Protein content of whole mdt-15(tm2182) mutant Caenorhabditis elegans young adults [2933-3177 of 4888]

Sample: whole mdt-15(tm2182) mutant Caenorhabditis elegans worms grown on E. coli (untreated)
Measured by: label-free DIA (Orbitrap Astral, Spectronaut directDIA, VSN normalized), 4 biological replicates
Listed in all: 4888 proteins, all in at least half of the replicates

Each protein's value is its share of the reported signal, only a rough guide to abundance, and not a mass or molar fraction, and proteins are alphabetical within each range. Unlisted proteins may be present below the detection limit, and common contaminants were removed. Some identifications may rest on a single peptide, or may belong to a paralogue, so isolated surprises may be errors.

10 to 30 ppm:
CBS domain-containing protein (aakg-2)
Protein BFR2 (aatf-1)
Anion exchange protein (abts-1)
Putative 1-acyl-sn-glycerol-3-phosphate acyltransferase acl-1 (acl-1)
Long-chain-fatty-acid--CoA ligase (acs-22)
ALG-1 (ain-2)
Aminopeptidase (anp-1)
AP-1 complex subunit gamma (apg-1)
Ataxin-3 homolog (atx-3)
Aromatic-L-amino-acid decarboxylase (bas-1)
polyribonucleotide nucleotidyltransferase (BE0003N10.1)
Bromodomain-containing protein bet-1 (bet-1)
Biogenesis of lysosome-related organelles complex 1 subunit 2 (blos-2)
MYND-type domain-containing protein (bra-2)
BRCA1-associated protein homolog 2 (brap-2)
Uncharacterized GTP-binding protein C02F5.3 (C02F5.3)
DUF3598 domain-containing protein (C05D2.8)
EGF-like domain-containing protein (C09F9.2)
Uncharacterized protein (C10B5.3)
Uncharacterized protein (C13B7.6)
RING-type domain-containing protein (C16A11.5)
ANK_REP_REGION domain-containing protein (C18F10.7)
Alpha-methylacyl-CoA racemase (C24A3.4)
Cytochrome c oxidase assembly protein COX20, mitochondrial (C26B2.7)
Nucleolar complex protein 3 homolog (C37H5.5)
60S ribosome subunit biogenesis protein NIP7 homolog (C43E11.9)
Uncharacterized protein (C46A5.6)
Uncharacterized protein C48B4.10 (C48B4.10)
MARVEL domain-containing protein (C49A1.10)
Uncharacterized protein (C49A9.5)
Gamma-glutamyltranspeptidase 1 (C53D5.5)
DeHydrogenases, Short chain (C55A6.4)
Leucine-rich repeat-containing protein (C56A3.5)
poly(A)-specific ribonuclease (ccr-4)
Cyclin-dependent kinase 11.1 (cdk-11.1)
Chromo domain-containing protein cec-4 (cec-4)
Chromo domain-containing protein (cec-7)
UTP--glucose-1-phosphate uridylyltransferase (CELE_D1005.2)
t-SNARE coiled-coil homology domain-containing protein (CELE_D1014.4)
Thioredoxin domain-containing protein (CELE_D2092.4)
Uncharacterized protein (CELE_F13A2.10)
Transmembrane protein (CELE_F13D12.5)
Nascent polypeptide-associated complex subunit alpha-like UBA domain-containing protein (CELE_F13G3.10)
CaMKII_AD domain-containing protein (CELE_F26D10.13)
Protein FAM91A1 (CELE_F33H2.2)
Uncharacterized protein (CELE_F35E8.2)
Malate dehydrogenase (CELE_F36A2.3)
ANK_REP_REGION domain-containing protein (CELE_F45F2.10)
F-box associated domain-containing protein (CELE_F48A11.4)
Uncharacterized protein (CELE_F53F4.16)
Mitochondrial import inner membrane translocase subunit Tim21 (CELE_F56B3.11)
FK506-binding protein 5-like (CELE_F56D5.6)
Restriction endonuclease (CELE_F58F9.3)
EF-hand domain-containing protein (CELE_H10E21.4)
Tudor domain-containing protein (CELE_K02F6.7)
DZF domain-containing protein (CELE_R11H6.5)
AA_permease domain-containing protein (CELE_T04B8.5)
1-aminocyclopropane-1-carboxylate synthase (CELE_T04F3.1)
ANK_REP_REGION domain-containing protein (CELE_T07C4.3)
GP-PDE domain-containing protein (CELE_T12B3.3)
Hcy-binding domain-containing protein (CELE_T13G4.4)
RING-type domain-containing protein (CELE_T20F5.7)
Carbohydrate kinase PfkB domain-containing protein (CELE_T24C12.3)
RWD domain-containing protein (CELE_T26E3.4)
acetyl-CoA carboxylase (CELE_T28F3.5)
Laminin EGF-like domain-containing protein (CELE_VC5.2)
protein-serine/threonine phosphatase (CELE_W04A8.1)
Elongator complex protein 5 (CELE_W09B6.4)
LUC7 related splicing factor homolog (CELE_Y119D3B.12)
WD_REPEATS_REGION domain-containing protein (CELE_Y45F10D.7)
Venom polypeptide (CELE_Y47A7.2)
Nucleotidyl transferase domain-containing protein (CELE_Y47D9A.1)
DUF148 domain-containing protein (CELE_Y47G6A.15)
Protein-tyrosine phosphatase (CELE_Y48G9A.9)
Phosphatidylinositol transfer protein (CELE_Y54F10AR.1)
Armadillo repeat-containing protein 4 (CELE_Y57A10A.27)
Histone H1 (CELE_ZK484.3)
Protein-tyrosine phosphatase (CELE_ZK484.7)
Nucleolar protein 9 (CELE_ZK792.5)
Thioredoxin domain-containing protein (CELE_ZK973.11)
GTP-binding protein cgp-1 (cgp-1)
Chitinase domain-containing protein 1 (chil-10)
Choline/ethanolamine kinase (ckb-4)
C-type LECtin (clec-4)
C-type lectin domain-containing protein (clec-51)
VWFA domain-containing protein (clec-62)
C-type lectin domain-containing protein (clec-84)
Decaprenyl-diphosphate synthase subunit 2 (coq-1)
Cytochrome c oxidase assembly protein COX11, mitochondrial (cox-11)
Cytochrome OXidase assembly protein (cox-18)
Flap endonuclease 1 (crn-1)
Casein kinase I gamma (csnk-1)
Protein ctg-1 (ctg-1)
Cytokinesis defective protein 7 (cyk-7)
Peptidyl-prolyl cis-trans isomerase 10 (cyn-10)
Peptidyl-prolyl cis-trans isomerase (cyn-12)
CYtochrome P450 family (cyp-31a2)
Dauer abnormal formation protein 25 (daf-25)
D-aspartate oxidase 1 (ddo-1)
D-2-hydroxyglutarate dehydrogenase, mitochondrial (dhgd-1)
SH3 domain-containing GRB2-like protein (dnbp-1)
DnaJ homolog dnj-2 (dnj-2)
DnaJ homolog subfamily C member 10 (dnj-27)
Diphthine--ammonia ligase (dph-6)
Probable Golgi transport protein 1 (eas-1)
Early ELOngation arrest (eelo-1)
Neuroendocrine convertase 2 (egl-3)
Cell division cycle protein 16 homolog (emb-27)
ER membrane protein complex subunit 6 (emc-6)
Endoplasmic reticulum oxidoreductin-1 (ero-1)
C2 domain-containing protein (esyt-2)
exodeoxyribonuclease III (exo-3)
Putative exosome complex component RRP41 (exos-4.1)
DNA polymerase delta catalytic subunit (F10C2.4)
Probable DNA polymerase delta small subunit (F12F6.7)
Protein F29A7.6 (F29A7.6)
Uncharacterized protein F54F2.9 (F54F2.9)
Fatty Acid/Retinol binding protein (far-7)
F-box C protein (fbxc-52)
FErroChelatase-Like (fecl-1)
Protein Fe65 homolog (feh-1)
Probable FAD synthase (flad-1)
Alpha-(1,3)-fucosyltransferase fut-3 (fut-3)
E3 SUMO-protein ligase gei-17 (gei-17)
C3H1-type domain-containing protein (gla-3)
ATP-dependent RNA helicase glh-3 (glh-3)
Polypeptide N-acetylgalactosaminyltransferase 4 (gly-4)
Glutathione peroxidase 1 (gpx-1)
CENP-C-like protein HCP-4 (hcp-4)
Putative protein heh-1 (heh-1)
Adenosine 5'-monophosphoramidase HINT3 (hint-3)
High mobility group protein 1.2 (hmg-1.2)
SOSS complex subunit A homolog (ints-3)
Protein irg-1 (irg-1)
Juxtamembrane domain-associated catenin (jac-1)
Mediator of RNA polymerase II transcription subunit 21 (kbp-2)
Glycoside hydrolase family 1 protein (klo-1)
Kinesin-like protein klp-12 (klp-12)
KRR1 small subunit processome component (krr-1)
Lysosomal amino acid transporter 1 (laat-1)
Beta-lactamase-related domain-containing protein (lact-9)
Rho-associated protein kinase let-502 (let-502)
Zinc finger protein lin-13 (lin-13)
Protein lin-28 (lin-28)
Retinoblastoma-like protein homolog lin-35 (lin-35)
Uncharacterized protein (lin-37)
Spindle apparatus protein lin-5 (lin-5)
Lon protease homolog 2, peroxisomal (lonp-2)
Brix domain-containing protein (lpd-6)
Methionine aminopeptidase (map-1)
Cell division cycle protein 23 homolog (mat-3)
Serine/threonine-protein kinase max-2 (max-2)
Major facilitator superfamily (MFS) profile domain-containing protein (mct-2)
MAD (Yeast Mitosis arrest DeFicient) related (mdf-1)
MEC-5 (mec-5)
Meiotic spindle formation protein mei-1 (mei-1)
Golgi SNAP receptor complex member 2 (memb-2)
Protein memo-1 homolog (memo-1)
rRNA N(6)-adenosine-methyltransferase metl-5 (metl-5)
C3H1-type domain-containing protein (mex-1)
Peroxidase mlt-7 (mlt-7)
Rhodanese domain-containing protein (mpst-6)
Large ribosomal subunit protein mL43 (mrpl-34)
39S ribosomal protein L55, mitochondrial (mrpl-55)
28S ribosomal protein S18-2, mitochondrial (mrps-18b)
Small ribosomal subunit protein mS25 (mrps-25)
Small ribosomal subunit protein mS33 (mrps-33)
Transmembrane matrix receptor MUP-4 (mup-4)
N-acyl-phosphatidylethanolamine-hydrolyzing phospholipase D 2 (nape-2)
Zinc metalloproteinase nas-20 (nas-20)
Probable NADH dehydrogenase [ubiquinone] iron-sulfur protein 8, mitochondrial (ndus-8)
Putative nudix hydrolase 7 (ndx-7)
Neprilysin-2 (nep-2)
RING-type E3 ubiquitin transferase (nhl-2)
WD_REPEATS_REGION domain-containing protein (npp-23)
Nicotinate phosphoribosyltransferase (nprt-1)
Nematode Specific Peptide family (nsph-3.1)
CCR4-NOT transcription complex subunit 4 (ntl-4)
Probable complex I intermediate-associated protein 30, mitochondrial (nuaf-1)
OTU domain-containing protein (otub-3)
Probable cytosolic Fe-S cluster assembly factor oxy-4 (oxy-4)
Partitioning defective protein 6 (par-6)
Protein PAT1 homolog 1 (patr-1)
Piezo-type mechanosensitive ion channel component 1 (pezo-1)
p-GlycoProtein related (pgp-6)
GPI transamidase component PIG-S (pigs-1)
Serine/threonine-protein kinase plk-2 (plk-2)
Probable DNA polymerase epsilon subunit 2 (pole-2)
Protein arginine N-methyltransferase 5 (prmt-5)
Protein SDA1 homolog (pro-3)
WW domain-containing protein ZK1098.1 (prp-40)
Serine/threonine-protein kinase PRP4 homolog (prpf-4)
Tyrosine-protein phosphatase non-receptor type ptp-2 (ptp-2)
Pseudouridine synthase I TruA alpha/beta domain-containing protein (pus-1)
Uncharacterized protein R10E11.5 (R10E11.5)
Probable glycerol kinase (R11F4.1)
Small monomeric GTPase (ral-1)
Calcipressin-like protein (rcan-1)
ATP-dependent RNA helicase A (rha-1)
Poly(U)-binding-splicing factor rnp-6 (rnp-6)
Ribonuclease T2 protein rnst-2 (rnst-2)
DNA-directed RNA polymerases I, II, and III subunit RPABC1 (rpb-5)
DNA-directed RNA polymerase subunit beta (rpc-2)
DNA-directed RNA polymerase subunit (rpoa-1)
Protein transport protein sec16 (sec-16a.2)
Vesicle-trafficking protein SEC22b (sec-22)
Helicase SKI2W (skih-2)
Pre-mRNA-splicing factor SLU7 (sluh-7)
MIF4G domain-containing protein (smg-3)
SWI/SNF-related matrix-associated actin-dependent regulator of chromatin subfamily A containing DEAD/H box 1 homolog (smrd-1)
Signal peptidase complex subunit 1 (spcs-1)
Protein regulator of cytokinesis 1 (spd-1)
Sphingosine Phosphate Lyase (spl-3)
Expressed conserved protein (spsp-1)
ZZ-type domain-containing protein (sqst-1)
SXP/RAL-2 family protein Ani s 5-like cation-binding domain-containing protein (srlf-34)
Serine or cysteine protease inhibitor (srp-1)
SWI/SNF chromatin-remodeling accessory subunit 2 (swsn-2.2)
Bromo domain-containing protein (swsn-9)
Neuferricin homolog (tag-131)
NOT2/NOT3/NOT5 C-terminal domain-containing protein (tag-153)
Putative protein tag-250 (tag-250)
BPTI/Kunitz inhibitor domain-containing protein (tag-290)
Glycolipid transfer protein domain-containing protein (tag-296)
TASPase homolog (tasp-1)
Tubulin-specific chaperone E (tbce-1)
Trimethylguanosine synthase (tgs-1)
Alpha,alpha-trehalose-phosphate synthase [UDP-forming] 2 (tps-2)
tRNA (adenine(58)-N(1))-methyltransferase non-catalytic subunit TRM6 (trmt-6)
Transthyretin-like family protein (ttr-44)
UAS domain-containing protein (ubc-23)
Ubiquitin carboxyl-terminal hydrolase (ubh-3)
UDP-glucuronosyltransferase (ugt-15)
Protein unc-119 (unc-119)
CRAL-TRIO domain-containing protein (unc-73)
Syntaxin-binding protein 1 (uncp-18)
JmjC domain-containing protein (utx-1)
Charged multivesicular body protein 2a (vps-2)
Vacuolar protein-sorting-associated protein 36 (vps-36)
Wings apart-like protein homolog 1 (wapl-1)
Wiskott-Aldrich syndrome protein family member (wve-1)
Protein lifeguard 1-like (xbx-6)
Protein SHQ1 homolog (Y48A5A.1)
Tyrosine--tRNA ligase (yars-2)
Zinc transporter ZIP8 (zipt-15)